## Amuc_1775 – Aldo/keto reductase in Akkermansia muciniphila [B2UMN7]

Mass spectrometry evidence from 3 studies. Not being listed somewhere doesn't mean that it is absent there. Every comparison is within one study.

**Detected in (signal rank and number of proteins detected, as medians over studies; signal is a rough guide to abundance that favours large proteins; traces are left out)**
• cultured cells | no. 900 of 1500 (1 study)
• feces (Mus musculus with Bacteroides caecimuris with Akkermansia muciniphila) | no. 2200 of 3900 (1 study)

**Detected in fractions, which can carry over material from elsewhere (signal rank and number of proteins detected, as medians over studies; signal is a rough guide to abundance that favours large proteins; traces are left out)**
• cultured cells, extracellular vesicles | no. 150 of 1200 (1 study)

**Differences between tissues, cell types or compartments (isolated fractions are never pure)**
• extracellular vesicles vs EV-free supernatant — secreted fractions of Akkermansia muciniphila culture medium — 2.5x higher (n=3)